## Negative-mode LC-MS metabolites of cooked pectoralis profundus from grain-finished Black Angus cattle

Grain-finished Black Angus cattle, kept in a feedlot for about 130 days after time on native pasture, were slaughtered at 18 to 22 months. Brisket muscle (pectoralis profundus) from each animal was ground, cooked to an internal 71 °C and profiled by untargeted reverse-phase LC-MS in negative ion mode. This mode favours acidic compounds such as free fatty acids, organic acids, nucleotides and sulfated conjugates.

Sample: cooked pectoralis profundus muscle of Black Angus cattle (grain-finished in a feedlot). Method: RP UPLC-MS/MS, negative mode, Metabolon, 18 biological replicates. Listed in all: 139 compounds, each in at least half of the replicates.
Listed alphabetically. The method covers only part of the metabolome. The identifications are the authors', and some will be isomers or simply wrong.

- 1,5-Anhydroglucitol
- 12-HETE
- 13-HODE or 9-HODE
- 15-HETE
- 2'-Deoxyuridine
- 2,3-Dihydroxy-5-methylthio-4-pentenoic acid (tentative)
- 2-Hydroxy-3-methylvaleric acid
- 2-Hydroxydecanoic acid
- 2-Hydroxyisocaproic acid
- 2-Hydroxyoctanoic acid
- 2-Hydroxypalmitic acid
- 2-Methylbutyrylglycine
- 3-(4-Hydroxyphenyl)lactic acid
- 3-Hydroxyoctanoic acid
- 3-Methylhistidine
- 3-Phosphoglyceric acid
- 4-Hydroxynonenal-glutathione
- 4-Hydroxyphenylacetic acid
- 4-Hydroxyphenylpyruvic acid
- 4-Methyl-2-oxopentanoic acid
- 4-Methylcatechol sulfate
- 4-Pyridoxic acid
- 5,6-Dihydrouridine
- 5-HETE
- 6-Oxopiperidine-2-carboxylic acid
- 6-Phosphogluconic acid
- 8-Hydroxyoctanoic acid
- Aconitic acid
- Arachidonic acid
- Azelaic acid
- Behenic acid (tentative)
- Benzoic acid
- beta-Citrylglutamic acid
- Butyrylglycine
- C-Glycosyltryptophan
- Catechol sulfate
- Cholic acid
- Cinnamoylglycine
- Citric acid
- Dehydroascorbic acid
- Deoxyinosine
- DHA
- Dihydrouracil
- EPA
- FA 10:0
- FA 12:0
- FA 14:1
- FA 14:2 (tentative)
- FA 15:0
- FA 16:2
- FA 17:0
- FA 17:1
- FA 18:3
- FA 19:0
- FA 19:1
- FA 20:0
- FA 20:1
- FA 20:2
- FA 20:3
- FA 22:1
- FA 22:2
- FA 22:4
- FA 6:0
- FA 7:0
- FA 8:0
- FAD
- FMN
- Glycerol
- Glycochenodeoxycholic acid
- Glycocholic acid
- Glycodeoxycholic acid
- GMP
- Guanosine
- Hexose diphosphate
- Hippuric acid
- Histidine
- Hypoxanthine
- IMP
- Indolelactic acid
- Indoxyl sulfate
- Inosine
- Isobutyrylglycine
- Isoleucylglycine
- Isovalerylglycine
- Linoleic acid
- Linoleoyl ethanolamide
- LPG 16:0 (tentative)
- LPG 18:0
- LPG 18:1 (tentative)
- LPG 18:2 (tentative)
- LPS 18:1
- LPS 18:1 (tentative)
- Malic acid
- Myristic acid
- N-Acetylleucine
- N-Acetylmethionine
- N-Acetylphenylalanine
- N-Acetylthreonine
- N-Acetylvaline
- N-delta-Acetylornithine
- N-Formylmethionine
- N-Formylphenylalanine
- N-Oleoyltaurine
- N-Palmitoyltaurine
- NADH
- NADHX (tentative)
- Nonadecanoic acid
- Octadecenedioic acid
- Oleic acid or Vaccenic acid
- Oxalic acid
- p-Cresol glucuronide (tentative)
- p-Cresol sulfate
- Palmitic acid
- Palmitoleic acid
- Pantothenic acid
- Pentadecanoic acid
- Phe-Ala
- Phenol sulfate
- Phenylacetylglutamine
- Phenylacetylglycine
- Phenyllactic acid
- Phosphate
- Phosphoethanolamine
- Propionylglycine
- Pyroglutamic acid
- Pyrraline
- S-(1,2-Dicarboxyethyl)glutathione
- S-Adenosylhomocysteine
- Stearic acid
- Sulfate (tentative)
- Taurocholic acid
- Taurodeoxycholic acid
- Thymidine
- Tyrosylglycine
- Undecanedioic acid
- Uric acid
- Uridine
- Xanthine
- Xanthosine

Free fatty acids, including the omega-3 fatty acids EPA and DHA, are prominent in the list, together with purine breakdown products such as inosine, hypoxanthine and IMP that build up in muscle after slaughter. Bile acids and gut-microbial conjugates (hippuric acid, p-cresol sulfate, indoxyl sulfate) were also detected and most likely reach the muscle through the blood.